**Alpha-amanitin versus DMSO: conditioned medium proteins of human Huh-7 hepatoma cells**

Alpha-amanitin, the main toxin of death cap mushrooms, binds RNA polymerase II and blocks transcription, which halts new protein synthesis and injures the liver. Huh-7 hepatoma cells were exposed to 5 µM alpha-amanitin or to the DMSO vehicle, and the proteins released into the culture medium were compared. Because proteins with short-lived messages stop being made, secreted products are expected to be sensitive to the toxin.

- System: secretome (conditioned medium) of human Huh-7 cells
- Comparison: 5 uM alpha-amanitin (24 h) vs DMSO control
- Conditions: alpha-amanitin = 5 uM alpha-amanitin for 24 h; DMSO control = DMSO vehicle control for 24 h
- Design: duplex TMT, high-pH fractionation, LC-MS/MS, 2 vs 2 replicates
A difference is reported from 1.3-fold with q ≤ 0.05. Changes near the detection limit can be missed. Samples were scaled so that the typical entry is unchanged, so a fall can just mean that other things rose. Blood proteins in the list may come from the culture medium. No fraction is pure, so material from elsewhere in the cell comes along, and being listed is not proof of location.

Of 1242 proteins compared, 69 were higher and 171 lower in “alpha-amanitin” than in “DMSO control”.

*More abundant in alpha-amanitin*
VAV2 (Guanine nucleotide exchange factor VAV2): 2.3-fold, 2/2 agree; FTL (Ferritin light chain): 1.8-fold, 2/2 agree; UBE2M (NEDD8-conjugating enzyme Ubc12): 1.7-fold, 2/2 agree; H3-7/H3C15/H3-4/… (Histone H3-7): 1.7-fold, 2/2 agree; H2BC21/H2BC3/H2BC17/… (Histone H2B type 2-E): 1.7-fold, 2/2 agree; HINT1 (Adenosine 5'-monophosphoramidase HINT1): 1.7-fold, 2/2 agree; ARF1/ARF3 (ADP-ribosylation factor 1): 1.6-fold, 2/2 agree; TOP1 (DNA topoisomerase 1): 1.5-fold, 2/2 agree; PGK1 (Phosphoglycerate kinase 1): 1.5-fold, 2/2 agree; FABP1 (Fatty acid-binding protein, liver): 1.5-fold, 2/2 agree; SNRPA1 (U2 small nuclear ribonucleoprotein A'): 1.5-fold, 2/2 agree; PARP1 (Poly [ADP-ribose] polymerase 1): 1.5-fold, 2/2 agree; PLPBP (Pyridoxal phosphate homeostasis protein): 1.5-fold, 2/2 agree; PFDN2 (Prefoldin subunit 2): 1.5-fold, 2/2 agree.
H2AX/H2AC1 (Histone H2AX): 1.5-fold, 2/2 agree; H1-4/H1-3 (Histone H1.4): 1.5-fold, 2/2 agree; NUTF2 (Nuclear transport factor 2): 1.5-fold, 2/2 agree; GOLPH3 (Golgi phosphoprotein 3): 1.5-fold, 2/2 agree; FARSB (Phenylalanine--tRNA ligase beta subunit): 1.5-fold, 2/2 agree; DEK (Protein DEK): 1.5-fold, 2/2 agree; SRP14 (Signal recognition particle 14 kDa protein): 1.4-fold, 2/2 agree; PRRC1 (Protein PRRC1): 1.4-fold, 2/2 agree; PHGDH (D-3-phosphoglycerate dehydrogenase): 1.4-fold, 2/2 agree; SPR (Sepiapterin reductase): 1.4-fold, 2/2 agree; AKR1C1/AKR1C2 (Aldo-keto reductase family 1 member C1): 1.4-fold, 2/2 agree; NAP1L4 (Nucleosome assembly protein 1-like 4): 1.4-fold, 2/2 agree; OSTF1 (Osteoclast-stimulating factor 1): 1.4-fold, 2/2 agree; H1-5 (Histone H1.5): 1.4-fold, 2/2 agree.
KPNA6/KPNA5/KPNA1 (Importin subunit alpha-7): 1.4-fold, 2/2 agree; PSME2 (Proteasome activator complex subunit 2): 1.4-fold, 2/2 agree; SCFD1 (Sec1 family domain-containing protein 1): 1.4-fold, 2/2 agree; HMGN2 (Non-histone chromosomal protein HMG-17): 1.4-fold, 2/2 agree; UBE2N/UBE2NL (Ubiquitin-conjugating enzyme E2 N): 1.4-fold, 2/2 agree; DNM2 (Dynamin-2): 1.4-fold, 2/2 agree; RPS13 (Small ribosomal subunit protein uS15): 1.4-fold, 2/2 agree; YWHAZ (14-3-3 protein zeta/delta): 1.4-fold, 2/2 agree; RPL12 (Large ribosomal subunit protein uL11): 1.4-fold, 2/2 agree; DUT (Deoxyuridine 5'-triphosphate nucleotidohydrolase, mitochondrial): 1.4-fold, 2/2 agree; CDC42 (Cell division control protein 42 homolog): 1.4-fold, 2/2 agree; API5 (Apoptosis inhibitor 5): 1.4-fold, 2/2 agree; PSMF1 (Proteasome inhibitor PI31 subunit): 1.4-fold, 2/2 agree; NAPA (Alpha-soluble NSF attachment protein): 1.4-fold, 2/2 agree.
RAN (GTP-binding nuclear protein Ran): 1.4-fold, 2/2 agree; DCUN1D1 (DCN1-like protein 1): 1.4-fold, 2/2 agree; MTHFD1 (C-1-tetrahydrofolate synthase, cytoplasmic): 1.4-fold, 2/2 agree; EEF1D (Elongation factor 1-delta): 1.4-fold, 2/2 agree; KHDRBS1 (KH domain-containing, RNA-binding, signal transduction-associated protein 1): 1.4-fold, 2/2 agree; PKM (Pyruvate kinase PKM): 1.3-fold, 2/2 agree; CYCS (Cytochrome c): 1.3-fold, 2/2 agree; SRP9 (Signal recognition particle 9 kDa protein): 1.3-fold, 2/2 agree; EIF3J (Eukaryotic translation initiation factor 3 subunit J): 1.3-fold, 2/2 agree; NOLC1 (Nucleolar and coiled-body phosphoprotein 1): 1.3-fold, 2/2 agree; PSME1 (Proteasome activator complex subunit 1): 1.3-fold, 2/2 agree; RPS20 (Small ribosomal subunit protein uS10): 1.3-fold, 2/2 agree; TPD52 (Tumor protein D52): 1.3-fold, 2/2 agree; TALDO1 (Transaldolase): 1.3-fold, 2/2 agree.
NUMA1 (Nuclear mitotic apparatus protein 1): 1.3-fold, 2/2 agree; PRKAR1A (cAMP-dependent protein kinase type I-alpha regulatory subunit): 1.3-fold, 2/2 agree; PPIA (Peptidyl-prolyl cis-trans isomerase A): 1.3-fold, 2/2 agree; DAZAP1 (DAZ-associated protein 1): 1.3-fold, 2/2 agree; BZW1 (eIF5-mimic protein 2): 1.3-fold, 2/2 agree; RHOA/RHOC (Transforming protein RhoA): 1.3-fold, 2/2 agree; CAP1 (Adenylyl cyclase-associated protein 1): 1.3-fold, 2/2 agree; UBLCP1 (Ubiquitin-like domain-containing CTD phosphatase 1): 1.3-fold, 2/2 agree; SEC24A (Protein transport protein Sec24A): 1.3-fold, 2/2 agree; PPCS (Phosphopantothenate--cysteine ligase): 1.3-fold, 2/2 agree; GSTP1 (Glutathione S-transferase P): 1.3-fold, 2/2 agree; FKBP3 (Peptidyl-prolyl cis-trans isomerase FKBP3): 1.3-fold, 2/2 agree; ADH5 (Alcohol dehydrogenase class-3): 1.3-fold, 2/2 agree.

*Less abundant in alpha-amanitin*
HCFC1 (Host cell factor 1): 7.4-fold, 2/2 agree; CCN2 (CCN family member 2): 3.8-fold, 2/2 agree; ANGPTL3 (Angiopoietin-related protein 3): 3.8-fold, 2/2 agree; CXCL8 (Interleukin-8): 3.4-fold, 2/2 agree; SERPINA3 (Alpha-1-antichymotrypsin): 3.1-fold, 2/2 agree; FSTL1 (Follistatin-related protein 1): 2.9-fold, 2/2 agree; TGFB2 (Transforming growth factor beta-2 proprotein): 2.9-fold, 2/2 agree; SERPINE1 (Plasminogen activator inhibitor 1): 2.8-fold, 2/2 agree; ORM1 (Alpha-1-acid glycoprotein 1): 2.8-fold, 2/2 agree; SERPING1 (Plasma protease C1 inhibitor): 2.7-fold, 2/2 agree; LUM (Lumican): 2.7-fold, 2/2 agree; PCSK9 (Proprotein convertase subtilisin/kexin type 9): 2.7-fold, 2/2 agree; NUCB1 (Nucleobindin-1): 2.6-fold, 2/2 agree; CLU (Clusterin): 2.6-fold, 2/2 agree; C3 (Complement C3): 2.6-fold, 2/2 agree; SERPINF1 (Pigment epithelium-derived factor): 2.6-fold, 2/2 agree; CP (Ceruloplasmin): 2.6-fold, 2/2 agree; EFEMP1 (EGF-containing fibulin-like extracellular matrix protein 1): 2.6-fold, 2/2 agree; CXCL1 (Growth-regulated alpha protein): 2.6-fold, 2/2 agree; LAMC1 (Laminin subunit gamma-1): 2.6-fold, 2/2 agree; B4GAT1 (Beta-1,4-glucuronyltransferase 1): 2.5-fold, 2/2 agree.
AGT (Angiotensinogen): 2.5-fold, 2/2 agree; MATN3 (Matrilin-3): 2.5-fold, 2/2 agree; NID1 (Nidogen-1): 2.5-fold, 2/2 agree; CLSTN3 (Calsyntenin-3): 2.5-fold, 2/2 agree; THBS1 (Thrombospondin-1): 2.5-fold, 2/2 agree; CSF1 (Macrophage colony-stimulating factor 1): 2.5-fold, 2/2 agree; LAMB1 (Laminin subunit beta-1): 2.4-fold, 2/2 agree; F10 (Coagulation factor X): 2.4-fold, 2/2 agree; COCH (Cochlin): 2.4-fold, 2/2 agree; MASP1 (Mannan-binding lectin serine protease 1): 2.4-fold, 2/2 agree; GLA (Alpha-galactosidase A): 2.3-fold, 2/2 agree; CFH (Complement factor H): 2.3-fold, 2/2 agree; SERPINA6 (Corticosteroid-binding globulin): 2.3-fold, 2/2 agree; RPLP1 (Large ribosomal subunit protein P1): 2.3-fold, 2/2 agree; C1S (Complement C1s subcomponent): 2.3-fold, 2/2 agree; CXCL5 (C-X-C motif chemokine 5): 2.3-fold, 2/2 agree; NID2 (Nidogen-2): 2.3-fold, 2/2 agree; FUCA2 (Plasma alpha-L-fucosidase): 2.3-fold, 2/2 agree; FST (Follistatin): 2.3-fold, 2/2 agree; PROS1 (Vitamin K-dependent protein S): 2.3-fold, 2/2 agree; CRIM1 (Cysteine-rich motor neuron 1 protein): 2.3-fold, 2/2 agree.
ENPP2 (Autotaxin): 2.3-fold, 2/2 agree; GGH (Gamma-glutamyl hydrolase): 2.3-fold, 2/2 agree; TNFRSF11B (Tumor necrosis factor receptor superfamily member 11B): 2.3-fold, 2/2 agree; CTSL/CTSL3P/CTSK/… (Procathepsin L): 2.3-fold, 2/2 agree; PC (Pyruvate carboxylase, mitochondrial): 2.3-fold, 2/2 agree; SERPINA5 (Plasma serine protease inhibitor): 2.2-fold, 2/2 agree; PSAP (Prosaposin): 2.2-fold, 2/2 agree; ST6GAL1 (Beta-galactoside alpha-2,6-sialyltransferase 1): 2.2-fold, 2/2 agree; APOE (Apolipoprotein E): 2.2-fold, 2/2 agree; CFI (Complement factor I): 2.2-fold, 2/2 agree; HSPA13 (Heat shock 70 kDa protein 13): 2.2-fold, 2/2 agree; PLTP (Phospholipid transfer protein): 2.2-fold, 2/2 agree; IGFBP2 (Insulin-like growth factor-binding protein 2): 2.2-fold, 2/2 agree; FN1 (Fibronectin): 2.2-fold, 2/2 agree; CPVL (Probable serine carboxypeptidase CPVL): 2.2-fold, 2/2 agree; IGF2 (Insulin-like growth factor 2): 2.2-fold, 2/2 agree; PCOLCE2 (Procollagen C-endopeptidase enhancer 2): 2.2-fold, 2/2 agree; FGL1 (Fibrinogen-like protein 1): 2.2-fold, 2/2 agree; C1R (Complement C1r subcomponent): 2.1-fold, 2/2 agree; CLSTN1 (Calsyntenin-1): 2.1-fold, 2/2 agree; SPINK1 (Serine protease inhibitor Kazal-type 1): 2.1-fold, 2/2 agree.
LYZ (Lysozyme C): 2.1-fold, 2/2 agree; IGFBP1 (Insulin-like growth factor-binding protein 1): 2.1-fold, 2/2 agree; FBLN1 (Fibulin-1): 2.1-fold, 2/2 agree; IGFBP3 (Insulin-like growth factor-binding protein 3): 2.1-fold, 2/2 agree; THBS4 (Thrombospondin-4): 2.1-fold, 2/2 agree; SDF4 (45 kDa calcium-binding protein): 2.1-fold, 2/2 agree; MAN1A1 (Mannosyl-oligosaccharide 1,2-alpha-mannosidase IA): 2.1-fold, 2/2 agree; TFPI (Tissue factor pathway inhibitor): 2.1-fold, 2/2 agree; TPP1 (Tripeptidyl-peptidase 1): 2-fold, 2/2 agree; PVR (Poliovirus receptor): 2-fold, 2/2 agree; PLOD3 (Multifunctional procollagen lysine hydroxylase and glycosyltransferase LH3): 2-fold, 2/2 agree; CTSC (Dipeptidyl peptidase 1): 2-fold, 2/2 agree; PPIB (Peptidyl-prolyl cis-trans isomerase B): 2-fold, 2/2 agree; CTSD (Cathepsin D): 2-fold, 2/2 agree; COL12A1 (Collagen alpha-1(XII) chain): 2-fold, 2/2 agree; GOLM1 (Golgi membrane protein 1): 2-fold, 2/2 agree; CTSZ (Cathepsin Z): 2-fold, 2/2 agree; OLFML3 (Olfactomedin-like protein 3): 2-fold, 2/2 agree; IL1RAP (Interleukin-1 receptor accessory protein): 1.9-fold, 2/2 agree; AGRN (Agrin): 1.9-fold, 2/2 agree; CDH2 (Cadherin-2): 1.9-fold, 2/2 agree.
APP (Amyloid-beta precursor protein): 1.9-fold, 2/2 agree; PPIC (Peptidyl-prolyl cis-trans isomerase C): 1.9-fold, 2/2 agree; CXCL6 (C-X-C motif chemokine 6): 1.9-fold, 2/2 agree; NRP1 (Neuropilin-1): 1.8-fold, 2/2 agree; SERPINI1 (Neuroserpin): 1.8-fold, 2/2 agree; CTSA (Lysosomal protective protein): 1.8-fold, 2/2 agree; CX3CL1 (Fractalkine): 1.8-fold, 2/2 agree; PLOD2 (Procollagen-lysine,2-oxoglutarate 5-dioxygenase 2): 1.8-fold, 2/2 agree; CXCL3/CXCL2 (C-X-C motif chemokine 3): 1.8-fold, 2/2 agree; NPC2 (NPC intracellular cholesterol transporter 2): 1.8-fold, 2/2 agree; HEXA (Beta-hexosaminidase subunit alpha): 1.8-fold, 2/2 agree; LDLR (Low-density lipoprotein receptor): 1.8-fold, 2/2 agree; GDF15 (Growth/differentiation factor 15): 1.8-fold, 2/2 agree; PPT1 (Palmitoyl-protein thioesterase 1): 1.8-fold, 2/2 agree; TGFBI (Transforming growth factor-beta-induced protein ig-h3): 1.8-fold, 2/2 agree; NFKB2 (Nuclear factor NF-kappa-B p100 subunit): 1.7-fold, 2/2 agree; GRN (Progranulin): 1.7-fold, 2/2 agree; HEXB (Beta-hexosaminidase subunit beta): 1.7-fold, 2/2 agree; VIRMA (Protein virilizer homolog): 1.7-fold, 2/2 agree; MDK (Midkine): 1.7-fold, 2/2 agree; TUFM (Elongation factor Tu, mitochondrial): 1.7-fold, 2/2 agree.
FUS/TAF15 (RNA-binding protein FUS): 1.7-fold, 2/2 agree; ORM2 (Alpha-1-acid glycoprotein 2): 1.7-fold, 2/2 agree; MAN2B1 (Lysosomal alpha-mannosidase): 1.7-fold, 2/2 agree; COMP (Cartilage oligomeric matrix protein): 1.7-fold, 2/2 agree; CCL20 (C-C motif chemokine 20): 1.7-fold, 2/2 agree; TRMT112 (Multifunctional methyltransferase subunit TRM112-like protein): 1.6-fold, 2/2 agree; PLBD2 (Putative phospholipase B-like 2): 1.6-fold, 2/2 agree; SRSF5 (Serine/arginine-rich splicing factor 5): 1.6-fold, 2/2 agree; GLB1 (Beta-galactosidase): 1.6-fold, 2/2 agree; GSN (Gelsolin): 1.6-fold, 2/2 agree; HSP90B1 (Endoplasmin): 1.6-fold, 2/2 agree; QSOX1 (Sulfhydryl oxidase 1): 1.6-fold, 2/2 agree; ITM2B (Integral membrane protein 2B): 1.6-fold, 2/2 agree; DAG1 (Dystroglycan 1): 1.6-fold, 2/2 agree; S100A11 (Protein S100-A11): 1.6-fold, 2/2 agree; PTTG1IP (Pituitary tumor-transforming gene 1 protein-interacting protein): 1.6-fold, 2/2 agree; NEU1 (Sialidase-1): 1.6-fold, 2/2 agree; ERAP1 (Endoplasmic reticulum aminopeptidase 1): 1.6-fold, 2/2 agree; HYOU1 (Hypoxia up-regulated protein 1): 1.6-fold, 2/2 agree; PRKCSH (Glucosidase 2 subunit beta): 1.6-fold, 2/2 agree; PTPRK (Receptor-type tyrosine-protein phosphatase kappa): 1.6-fold, 2/2 agree.
PLOD1 (Procollagen-lysine,2-oxoglutarate 5-dioxygenase 1): 1.5-fold, 2/2 agree; RARRES2 (Retinoic acid receptor responder protein 2): 1.5-fold, 2/2 agree; GNS (N-acetylglucosamine-6-sulfatase): 1.5-fold, 2/2 agree; GANAB (Neutral alpha-glucosidase AB): 1.5-fold, 2/2 agree; VIM (Vimentin): 1.5-fold, 2/2 agree; LRG1 (Leucine-rich alpha-2-glycoprotein): 1.5-fold, 2/2 agree; SRSF6 (Serine/arginine-rich splicing factor 6): 1.5-fold, 2/2 agree; CALU (Calumenin): 1.5-fold, 2/2 agree; SRSF7 (Serine/arginine-rich splicing factor 7): 1.5-fold, 2/2 agree; HMGB2 (High mobility group protein B2): 1.5-fold, 2/2 agree; C2 (Complement C2): 1.5-fold, 2/2 agree; GBA1 (Lysosomal acid glucosylceramidase): 1.5-fold, 2/2 agree; P4HB (Protein disulfide-isomerase): 1.5-fold, 2/2 agree; IGF2R (Cation-independent mannose-6-phosphate receptor): 1.5-fold, 2/2 agree; HNRNPA3 (Heterogeneous nuclear ribonucleoprotein A3): 1.5-fold, 2/2 agree; BID (BH3-interacting domain death agonist): 1.5-fold, 2/2 agree; GLUD1/GLUD2 (Glutamate dehydrogenase 1, mitochondrial): 1.4-fold, 2/2 agree; NRCAM (Neuronal cell adhesion molecule): 1.4-fold, 2/2 agree; MARCKSL1 (MARCKS-related protein): 1.4-fold, 2/2 agree; ICAM1 (Intercellular adhesion molecule 1): 1.4-fold, 2/2 agree; PAWR (PRKC apoptosis WT1 regulator protein): 1.4-fold, 2/2 agree.
MT1E/MT1M/MT1L/… (Metallothionein-1E): 1.4-fold, 2/2 agree; DNAJB11 (DnaJ homolog subfamily B member 11): 1.4-fold, 2/2 agree; HSPA5 (Endoplasmic reticulum chaperone BiP): 1.4-fold, 2/2 agree; NCAPH (Condensin complex subunit 2): 1.4-fold, 2/2 agree; SQSTM1 (Sequestosome-1): 1.4-fold, 2/2 agree; PABPC4 (Polyadenylate-binding protein 4): 1.4-fold, 2/2 agree; ERP29 (Endoplasmic reticulum resident protein 29): 1.4-fold, 2/2 agree; PDIA3 (Protein disulfide-isomerase A3): 1.4-fold, 2/2 agree; SRSF1 (Serine/arginine-rich splicing factor 1): 1.4-fold, 2/2 agree; AHNAK (Neuroblast differentiation-associated protein AHNAK): 1.4-fold, 2/2 agree; GPC3 (Glypican-3): 1.4-fold, 2/2 agree; TRA2B (Transformer-2 protein homolog beta): 1.3-fold, 2/2 agree; CALR (Calreticulin): 1.3-fold, 2/2 agree; HSPD1 (60 kDa heat shock protein, mitochondrial): 1.3-fold, 2/2 agree; MYH9 (Myosin-9): 1.3-fold, 2/2 agree; THRAP3 (Thyroid hormone receptor-associated protein 3): 1.3-fold, 2/2 agree; MYL12A/MYL12B (Myosin regulatory light chain 12A): 1.3-fold, 2/2 agree; PRDX4 (Peroxiredoxin-4): 1.3-fold, 2/2 agree; CAMK2D/CAMK2B/CAMK2A/… (Calcium/calmodulin-dependent protein kinase type II subunit delta): 1.3-fold, 2/2 agree; ANXA5 (Annexin A5): 1.3-fold, 2/2 agree; LAMP1 (Lysosome-associated membrane glycoprotein 1): 1.3-fold, 2/2 agree.
TXNDC12 (Thioredoxin domain-containing protein 12): 1.3-fold, 2/2 agree; CNPY2 (Protein canopy homolog 2): 1.3-fold, 2/2 agree; DBN1 (Drebrin): 1.3-fold, 2/2 agree.

The lower side is dominated by classical secreted products of liver cells and matrix: complement C3, alpha-1-antichymotrypsin, alpha-1-acid glycoprotein, angiotensinogen, ceruloplasmin, coagulation factor X, PCSK9 and ANGPTL3, along with the chemokines IL-8 and CXCL1, PAI-1 and laminins. The higher side holds intracellular proteins, including histones, PARP1, topoisomerase 1 and the glycolytic enzyme phosphoglycerate kinase 1, which most likely reflects leakage from damaged cells rather than active secretion. Since the comparison is relative, this rise in intracellular proteins can exaggerate the apparent fall of secreted ones.